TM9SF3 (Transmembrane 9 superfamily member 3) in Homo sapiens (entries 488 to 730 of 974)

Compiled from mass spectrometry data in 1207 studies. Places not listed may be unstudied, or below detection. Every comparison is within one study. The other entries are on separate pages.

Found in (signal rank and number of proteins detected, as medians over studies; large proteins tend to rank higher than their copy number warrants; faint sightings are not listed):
• EOL-1 cells  rank 1800 of 5900 (1 study)
• HEL cells  rank 1800 of 5500 (1 study)
• SK-N-SH cells (Homo sapiens with West Nile virus)  rank 1400 of 3200 (1 study)
• hepatocytes  rank 1600 of 4100 (7 studies, 1000 to 2200)
• Caki-2 cells  rank 1400 of 3300 (1 study)
• hepatocyte spheroids  rank 1400 of 3200 (3 studies, 1100 to 1400)
• SK-BR-3 cells  rank 1800 of 5600 (3 studies, 1700 to 3200)
• SK-N-SH cells (Homo sapiens with Japanese encephalitis virus)  rank 1400 of 3200 (1 study)
• HFF cells infected with parasites (Toxoplasma gondii with Homo sapiens)  rank 1500 of 4000 (1 study)
• HK-2 cells  rank 1700 of 4600 (2 studies, 1100 to 2200)
• B-ALL cells  rank 1000 of 1800 (1 study)
• leukemic stem/progenitor cells  rank 2200 of 7800 (1 study)
• urothelial tumoroids  rank 1500 of 3800 (1 study)
• 2102Ep cells  rank 1400 of 3200 (1 study)
• SKOV3-IP1 cells  rank 1900 of 6300 (1 study)
• SK-MEL-28 cells  rank 2000 of 7000 (2 studies, 1500 to 2600)
• SaOS-2 cells  rank 1800 of 5400 (2 studies, 1600 to 2000)
• HMEC-1 cells  rank 1400 of 3300 (1 study)
• ovarian carcinoma  rank 1600 of 4400 (1 study)
• WPMY-1 cells  rank 1400 of 3100 (1 study)
• LN-18 cells  rank 1200 of 2300 (1 study)
• muscle-tendon tissue  rank 1400 of 3000 (1 study)
• SK-N-SH cells  rank 1400 of 3300 (1 study)
• HepaRG cells  rank 1200 of 2200 (3 studies, 1000 to 1500)
• iPSC-derived podocytes  rank 1500 of 3400 (1 study)
• chronic lymphocytic leukemia cells  rank 1500 of 3800 (3 studies, 1400 to 1600)
• MM.1S cells  rank 1900 of 5900 (7 studies, 1200 to 4700)
• HCC1937 cells  rank 1600 of 4100 (1 study)
• MDA-MB-468 cells  rank 2000 of 6200 (4 studies, 1300 to 2800)
• podocytes  rank 1300 of 2700 (2 studies, 1100 to 1500)
• left ventricle myocardium  rank 1300 of 2700 (1 study)
• ME-1 cells  rank 1900 of 5800 (1 study)
• HGEK-16 gingival keratinocytes  rank 1400 of 3100 (1 study)
• olfactory mucosa  rank 1500 of 3300 (1 study)
• HGEK-16 gingival keratinocytes (Homo sapiens with Aggregatibacter aphrophilus)  rank 1500 of 3300 (1 study)
• intervertebral disc (Homo sapiens with Mycobacterium tuberculosis)  rank 950 of 1400 (1 study)
• MEG-01 cells  rank 2200 of 7300 (2 studies, 2000 to 2400)
• NALM-6 cells  rank 2300 of 8100 (1 study)
• H1688 cells  rank 1200 of 2200 (1 study)
• TEX cells  rank 2100 of 6800 (1 study)
• cortical neurons  rank 1200 of 2200 (1 study)
• skin  rank 1600 of 3700 (7 studies, 300 to 2700)
• AsPC-1 cells  rank 1600 of 4000 (3 studies, 750 to 2400)
• ReN-derived astrocytes  rank 1200 of 2300 (1 study)
• HFFF-TERT fibroblasts (Homo sapiens with human cytomegalovirus)  rank 2000 of 5800 (1 study)
• iris  rank 1400 of 2800 (1 study)
• liver  rank 1800 of 4800 (18 studies, middle half 1500 to 2100)
• intrahepatic cholangiocarcinoma cell lines  rank 1300 of 2700 (1 study)
• kidney cortex  rank 1800 of 4600 (2 studies, 1700 to 1900)
• MKN cells  rank 1200 of 2200 (1 study)
• paraganglioma  rank 1500 of 3500 (1 study)
• RPMI-8226 cells  rank 2100 of 6200 (2 studies, 2000 to 2100)
• stratum corneum  rank 1600 of 3500 (1 study)
• PL-21 cells  rank 2000 of 5700 (1 study)
• lymphoma cell lines  rank 2500 of 9100 (1 study)
• adrenal gland  rank 2100 of 6300 (3 studies, 1700 to 2500)
• HGEK-16 gingival keratinocytes (Homo sapiens with Aggregatibacter actinomycetemcomitans)  rank 1500 of 3300 (1 study)
• SET-2 cells  rank 2000 of 5900 (1 study)
• circulating osteoprogenitor cells  rank 1400 of 2900 (1 study)
• SK-OV-3 cells  rank 1600 of 3900 (2 studies, 1600 to 1700)
• myotubes  rank 1300 of 2500 (3 studies, 600 to 1300)
• SIG-M5 cells  rank 2000 of 5800 (1 study)
• SW48 cells  rank 1500 of 3400 (1 study)
• CD8+ T cell clones  rank 1400 of 2800 (1 study)
• DAOY cells  rank 2000 of 5900 (2 studies, 1400 to 2700)
• embryoid bodies  rank 2300 of 7200 (1 study)
• UT-7 cells  rank 2100 of 5900 (1 study)
• OCI cells  rank 1400 of 2900 (1 study)
• MDA-MB-415 cells  rank 1700 of 4000 (1 study)
• T cells  rank 1700 of 4200 (6 studies, 1400 to 1800)
• MOLT-16 cells  rank 1600 of 3400 (1 study)
• SW1710 cells  rank 1400 of 2500 (1 study)
• lung microvascular endothelial cells  rank 1800 of 4600 (1 study)
• myoblasts (Homo sapiens with Zika virus)  rank 1600 of 3300 (1 study)
• amnion  rank 1200 of 2100 (1 study)
• cardiac organoids  rank 2000 of 5200 (2 studies, 1900 to 2100)
• K562 cells  rank 2100 of 6200 (19 studies, middle half 1700 to 2600)
• BT-20 cells  rank 2100 of 6000 (2 studies, 2000 to 2300)
• HEL92.1.7 cells  rank 2100 of 5800 (1 study)
• glioblastoma stem cells  rank 1500 of 2900 (2 studies, 1400 to 1600)
• BT-474 cells  rank 2100 of 5800 (4 studies, 830 to 3400)
• sputum  rank 1400 of 2600 (1 study)
• HGEK-16 gingival keratinocytes (Homo sapiens with Aggregatibacter aphrophilus with Aggregatibacter actinomycetemcomitans)  rank 1600 of 3300 (1 study)
• RS4;11 cells  rank 2100 of 5800 (1 study)
• blastocyst  rank 2100 of 5800 (1 study)
• RD cells (Homo sapiens with Enterovirus A71)  rank 1400 of 2600 (1 study)
• skull  rank 2000 of 5100 (1 study)
• RPTEC/TERT1 cells  rank 1500 of 2700 (1 study)
• OCI-AML5 cells  rank 2200 of 5900 (1 study)
• SF188 cells  rank 1500 of 2800 (1 study)
• KARPAS-45 cells  rank 1600 of 3400 (1 study)
• NB1 cells  rank 2600 of 8300 (2 studies, 1600 to 3600)
• diffuse intrinsic pontine glioma cells  rank 1500 of 2600 (1 study)
• cerebral organoids  rank 2200 of 6100 (7 studies, 1200 to 3500)
• LNCaP-abl cells  rank 1200 of 1900 (1 study)
• thymus  rank 1600 of 3100 (1 study)
• myospheres  rank 1400 of 2500 (1 study)
• neural stem cell spheroids  rank 1500 of 2600 (1 study)
• OMM2.3 cells  rank 1700 of 3300 (1 study)
• KG-1 cells  rank 2300 of 6000 (1 study)
• MCF7-TR cells  rank 1600 of 3100 (1 study)
• myoblasts  rank 1700 of 3400 (1 study)
• pancreatic stroma  rank 2100 of 5300 (1 study)
• vertebra  rank 2200 of 5700 (1 study)
• HSB-2 cells  rank 1700 of 3300 (1 study)
• Ewing sarcoma cells  rank 2500 of 7300 (1 study)
• iPSC-derived cardiomyocyte differentiation culture  rank 2000 of 4400 (1 study)
• imBMEP-A cells  rank 1800 of 3500 (1 study)
• H1792 cells  rank 1600 of 2900 (1 study)
• SW480 and SW620 cells  rank 1800 of 3700 (1 study)
• high-grade glioma  rank 2000 of 4600 (1 study)
• synovial membrane  rank 2500 of 7000 (1 study)
• monocyte-derived dendritic cells  rank 1400 of 2100 (1 study)
• NLF cells  rank 1800 of 3600 (1 study)
• BxPC-3 cells  rank 1700 of 3300 (3 studies, 1200 to 1800)
• LOUCY cells  rank 1800 of 3600 (1 study)
• OMM2.5 cells  rank 1800 of 3400 (1 study)
• meningioma  rank 1400 of 2100 (1 study)
• SU-DIPGXIII cells  rank 1600 of 2600 (1 study)
• SD-1 cells  rank 2300 of 5700 (1 study)
• mobilized peripheral blood CD34+ cells  rank 2800 of 8300 (1 study)
• brown adipocytes  rank 1700 of 3100 (1 study)
• KG-1a cells  rank 2400 of 6000 (1 study)
• cerebral cortex  rank 2400 of 6200 (2 studies, 1800 to 3100)
• MDA-MB-435 cells  rank 1400 of 2000 (1 study)
• 2-cell embryo  rank 2400 of 6100 (1 study)
• HEK293T cells (Homo sapiens with Severe acute respiratory syndrome coronavirus 2)  rank 2300 of 5200 (1 study)
• HCT116 cells  rank 2400 of 5700 (28 studies, middle half 1900 to 2500)
• memory T cells  rank 2300 of 5500 (1 study)
• neutrophils  rank 2000 of 4000 (2 studies, 1800 to 2200)
• BT12 cells  rank 1500 of 2400 (1 study)
• NT2-D1 cells  rank 2200 of 4800 (1 study)
• right ventricle myocardium  rank 1600 of 2600 (1 study)
• ALL-SIL cells  rank 1800 of 3300 (1 study)
• A1847 cells  rank 2100 of 4400 (1 study)
• HPB-ALL cells  rank 1800 of 3200 (1 study)
• HaCaT cells (Homo sapiens with Human alphaherpesvirus 1)  rank 2500 of 5800 (1 study)
• HBEC3-KT cells  rank 2200 of 4600 (1 study)
• Burkitt lymphoma tumor  rank 2300 of 4900 (1 study)
• OKF6/TERT1 cells  rank 2100 of 4100 (1 study)
• KM12L4a cells  rank 2400 of 5600 (1 study)
• exocrine pancreas parenchyma  rank 1600 of 2500 (1 study)
• Ewing sarcoma xenograft tumors (Homo sapiens with Mus musculus)  rank 2400 of 5600 (1 study)
• femoral artery  rank 2000 of 3600 (1 study)
• SK-N-BE(2)-C cells  rank 2200 of 4700 (1 study)
• SNU-423 cells  rank 2600 of 6600 (1 study)
• SUP-T1 cells  rank 1800 of 3100 (1 study)
• right atrial appendage  rank 2100 of 3900 (1 study)
• Flp-In 293 cells  rank 2900 of 7700 (1 study)
• sonicate fluid  rank 1700 of 2700 (1 study)
• PC-3 and PC-3M cells  rank 1700 of 2600 (1 study)
• urinary bladder  rank 2200 of 4600 (1 study)
• left ventricle  rank 2600 of 6200 (3 studies, 2300 to 3300)
• anterior lens capsule  rank 2400 of 5500 (1 study)
• bone marrow stromal stem cells  rank 2000 of 3700 (1 study)
• OCI-AML3 cells  rank 2200 of 4300 (3 studies, 1600 to 2200)
• visceral adipose tissue  rank 1600 of 2500 (1 study)
• KYSE-270 cells  rank 3000 of 8300 (1 study)
• HCT-15 cells  rank 2600 of 5900 (2 studies, 1100 to 4000)
• mesangial cells  rank 2800 of 6800 (1 study)
• SW1990 cells  rank 2800 of 7000 (1 study)
• blood neutrophils  rank 2100 of 4000 (7 studies, 1100 to 2700)
• adipose tissue mast cells  rank 1800 of 3000 (1 study)
• endometrium  rank 2100 of 4000 (1 study)
• hippocampal graft (Homo sapiens with Mus musculus)  rank 3000 of 7600 (1 study)
• THP-1 cells (Homo sapiens with Semliki Forest virus)  rank 2400 of 4900 (1 study)
• P12-ICHIKAWA cells  rank 2000 of 3300 (1 study)
• endothelial cells  rank 2200 of 4300 (1 study)
• SQ20B cells  rank 1900 of 3200 (1 study)
• Hs 578T cells  rank 2600 of 5600 (2 studies, 1500 to 3600)
• 143B cells  rank 2300 of 4500 (1 study)
• germinal vesicle oocytes  rank 2700 of 6000 (1 study)
• naive T cells  rank 2500 of 5400 (1 study)
• JSQ-3 cells  rank 2000 of 3300 (1 study)
• PEER cells  rank 2000 of 3400 (1 study)
• frontal cortex  rank 2200 of 4100 (1 study)
• Hep3B2.1-7 cells  rank 2800 of 6600 (1 study)
• HPDE cells  rank 1800 of 2500 (1 study)
• esophageal epithelium  rank 1700 of 2500 (1 study)
• alveolar type 2 epithelial cells  rank 1800 of 2600 (1 study)
• thyroid gland  rank 2200 of 4100 (2 studies, 1900 to 2600)
• LM3 cells  rank 2500 of 5300 (1 study)
• intracellular in epithelial cells (Pseudomonas aeruginosa with Homo sapiens)  rank 2300 of 4200 (1 study)
• CCRF-CEM cells  rank 2100 of 3600 (1 study)
• Expi293F cells  rank 2100 of 3400 (1 study)
• H4 neuroglioma cells  rank 2100 of 3500 (1 study)
• SCC61 cells  rank 2000 of 3300 (1 study)
• medulloblastoma  rank 3100 of 7700 (2 studies, 2300 to 3900)
• interventricular septum  rank 2600 of 5400 (1 study)
• soleus muscle  rank 2700 of 5800 (1 study)
• brainstem  rank 2300 of 4000 (1 study)
• mitral valve  rank 2000 of 3000 (1 study)
• IMR-32 cells  rank 2000 of 3200 (1 study)
• UPMD2 cells  rank 2000 of 3200 (1 study)
• skull bone marrow  rank 2400 of 4300 (1 study)
• skin tumor  rank 2900 of 6500 (1 study)
• dermal lymphatic endothelial cells  rank 2500 of 4600 (1 study)
• hematopoietic stem cells  rank 2100 of 3500 (1 study)
• OCI-Ly1 cells  rank 3200 of 7900 (1 study)
• olfactory bulb  rank 2100 of 3300 (1 study)
• breast  rank 2800 of 5900 (3 studies, 1300 to 3600)
• SCaBER cells  rank 2700 of 5400 (1 study)
• perirhinal cortex  rank 2600 of 4900 (1 study)
• brainstem organoids  rank 2100 of 3000 (1 study)
• skin mast cells  rank 2000 of 2900 (1 study)
• hippocampus  rank 2800 of 5300 (1 study)
• dermal microvascular endothelial cells  rank 3100 of 6700 (2 studies, 2500 to 3700)
• CA1 region of hippocampus  rank 2800 of 5300 (1 study)
• oral squamous cell carcinoma  rank 2600 of 4600 (1 study)
• pleura  rank 2900 of 5500 (1 study)
• cartilage chondrocytes  rank 2200 of 3100 (1 study)
• pancreatic neuroendocrine neoplasm  rank 3300 of 7000 (1 study)
• SCC13 cells  rank 2600 of 4400 (1 study)
• LM2 cells  rank 3400 of 7400 (1 study)
• carotid atherosclerotic plaque  rank 2600 of 4400 (1 study)
• SeAx cells  rank 2300 of 3500 (1 study)
• CD34+ hematopoietic stem/progenitor cells  rank 3300 of 7000 (1 study)
• cerebellum  rank 2400 of 3700 (1 study)
• myocardium  rank 3100 of 6000 (1 study)
• KMS-34 cells  rank 2700 of 4700 (1 study)
• white matter  rank 3300 of 6900 (1 study)
• heart  rank 2700 of 4300 (2 studies, 2400 to 2900)
• nasal mucosa  rank 2600 of 4000 (1 study)
• A431/CCKBR cells  rank 2400 of 3500 (1 study)
• kidney tubulointerstitium  rank 3400 of 6800 (1 study)
• mammary xenograft tumor (Homo sapiens with Mus musculus)  rank 3800 of 8100 (1 study)
• MOLT-4 cells  rank 3100 of 5600 (2 studies, 3000 to 3300)
• prefrontal cortex  rank 3900 of 8500 (1 study)
• SK-MEL-239 cells  rank 2900 of 4700 (1 study)
• tonsil  rank 3000 of 5000 (1 study)
• TIG-3 cells  rank 3500 of 6700 (1 study)
• luminal progenitor cells  rank 3400 of 5800 (1 study)
• medulloblastoma tumor  rank 4000 of 8300 (1 study)
• brain  rank 3300 of 5700 (2 studies, 3100 to 3600)
• H9 embryonic stem cells  rank 3000 of 4600 (1 study)
• entorhinal cortex  rank 3100 of 4800 (1 study)
• nasal epithelium ALI culture  rank 3000 of 4300 (1 study)
• nasal epithelium ALI culture (Homo sapiens with Severe acute respiratory syndrome coronavirus 2)  rank 3000 of 4300 (1 study)
• melanoma  rank 3900 of 7300 (3 studies, 2500 to 4100)
• cultured breast cell line  rank 3800 of 6900 (1 study)
• left atrium  rank 3500 of 5300 (1 study)
• right atrium  rank 3500 of 5200 (2 studies, 3400 to 3500)
• tumor  rank 4000 of 6200 (1 study)